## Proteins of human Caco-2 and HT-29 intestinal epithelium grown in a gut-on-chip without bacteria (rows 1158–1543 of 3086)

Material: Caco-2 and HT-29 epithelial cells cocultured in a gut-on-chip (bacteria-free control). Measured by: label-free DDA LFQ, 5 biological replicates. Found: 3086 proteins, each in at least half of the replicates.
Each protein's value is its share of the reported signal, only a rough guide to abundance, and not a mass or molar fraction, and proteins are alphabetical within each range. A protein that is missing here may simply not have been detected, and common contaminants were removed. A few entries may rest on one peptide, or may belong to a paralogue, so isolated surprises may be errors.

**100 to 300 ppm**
ABRACL; ACOT7; ACSS2; ADNP; AFDN; AGL; AP3D1; APMAP; ASS1; ATP6V1B2; BANF1; BSG; CAPNS1; CEBPZ.
CHDH; CLINT1; CLPB; CLPX; CNN2; CNOT1; CNPY2; COQ6; COX5B; CPNE3; CPVL; CRKL; DAP3; DBNL.
DCPS; DDX23; DDX39A; DDX47; DERA; DHCR24; DIS3; DNAJB11; DNAJC3; DUT; DYNC1LI2; EHD4; EIF3H; EIF3K.
ENOPH1; ERMP1; ETHE1; FAF2; FBP1; FDFT1; FLNC; FSCN1; FUBP3; G3BP2; GBF1; GGH; HM13; HMGB3.
HPDL; HTATIP2; IPO4; ISOC1; ITGB4; KATNAL2; KDM1A; KRT19; KTN1; LAD1; LAMB1; LIMA1; LUC7L2; MAN2A1.
MMS19; MRE11; MRPL12; MYG1; NADK2; NCKAP1; NDUFAF2; NDUFB10; NDUFS2; NSF; NUCB1; NUCKS1; NUP107; ORC4.
PACSIN2; PAPSS1; PCYT1A; PDIA5; PDS5B; PGLS; PGM3; PLCB3; PLOD1; PMPCB; POLDIP3; PSAP; PSMA3; PSMA4.
PTBP3; PTCD3; PTER; PYM1; RAE1; RBM14; RHOA; RPA2; SARNP; SART3; SCD; SCP2; SEC22B; SF3B6.
SMARCC2; SNRNP40; SNX1; SPAG9; SQLE; SRP54; SRPRA; TCERG1; TFG; TJP2; TM9SF2; TM9SF4; TMED9; TPPP3.
TRIM25; TWF2; TXNDC17; UBA6; UBE2C; UQCR10; USP10; VAMP3; WARS1; WDR36; YAP1; YKT6.

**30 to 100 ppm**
ABCF2; ADD3; ADPGK; AGK; AGR3; AKR1C2; ALDH16A1; ANP32E; ANXA6; AP1M1; AP1M2; AP2M1; ARAP1; ARF6; ARFGAP2; ARFIP1; ARL3; ARL6IP5.
ARMT1; ARPC1B; ARPC5L; ASAH1; ATP1B3; ATP5ME; ATXN10; BAG2; BAZ1B; BLMH; BMS1; BOLA2; BOP1; BUD31; BZW1; CAPN2; CARS1; CASK.
CCDC47; CHID1; CLIC4; CLPP; COASY; COPS3; COPS5; COTL1; CPOX; CPSF7; CPT2; CSDE1; CSTF1; CSTF2T; CSTF3; CTBP2; CTNNA2; CTPS1.
CTSB; CTSC; CUL5; CYB5A; CYC1; DNAAF5; DNAJA3; DNAJB1; DPM1; DYNC1I2; ECPAS; EFHD2; EIF5; EMC1; EMD; EMG1; ENDOD1; EPB41L1.
EXOSC10; FLII; FLOT1; FTSJ3; FXR1; GALNT2; GCA; GDI1; GEMIN5; GFUS; GLUL; GNAI3; GNL3; GORASP2; GRB2; GRPEL1; GSPT1; H1-10.
HEBP1; HK1; HMBS; HNRNPH2; HSD17B2; ILVBL; IRF2BP2; ITGA6; ITPA; JPT1; KPNA1; KPNA4; LAMTOR1; LSM8; M6PR; MAIP1; MAP2K1; MAPK3.
MARCKS; MAT2B; METAP2; MIPEP; MPHOSPH10; MRPL4; MRPS22; MRPS35; MTA2; MVD; MYDGF; MYOF; NAALAD2; NDRG3; NDUFA9; NIFK; NOLC1; NPM3.
NUCB2; NUP160; NUP210; NUP214; NUP43; NUP85; OCLN; OPA1; OXSR1; PABPC4; PABPN1; PAFAH1B1; PBDC1; PCYT2; PDCD6; PDHX; PDS5A; PGM2.
PGP; PGRMC2; PLXNB2; POLE3; PPME1; PPP1R14B; PPP2R5D; PPT1; PRCP; PRPF31; PRPF40A; PSIP1; PTPN11; PUS7; PWP2; RAB3GAP2; RAD21; RALA.
RAVER1; RBM12; RDH11; REEP6; RFC4; RFC5; RNPS1; ROCK2; RPA3; RPIA; RPL32; RPL35; RPL8; RPS6KA1; RRS1; S100A13; S100A6; SACM1L.
SCCPDH; SDHB; SEC11A; SEC63; SEPTIN11; SERPINB5; SHTN1; SKIC8; SLC25A10; SLC25A24; SLC26A2; SLC27A2; SLIRP; SMARCA4; SNRPB2; SNRPG; SNW1; SOD1.
SPON1; SRC; SRP68; SRRT; SRSF10; SRSF6; STAG2; STAM; STXBP2; SUMF2; SUPV3L1; TBC1D4; TBL1XR1; TBL2; TBL3; TCEA1; TCOF1; TES.
TGM2; THRAP3; TIAL1; TMEM109; TMEM43; TMX2; TNPO3; TOMM22; TPD52; TPX2; TRIP13; TSR1; TUBA1B; TUBA4A; UAP1; UBE2V1; UBE2Z; UBTF.
UCHL1; UFL1; UQCRB; VASP; VBP1; VPS4A; VPS4B; VTA1; XPOT; YTHDF1; ZC3H15; ZPR1; ZW10; ZYX.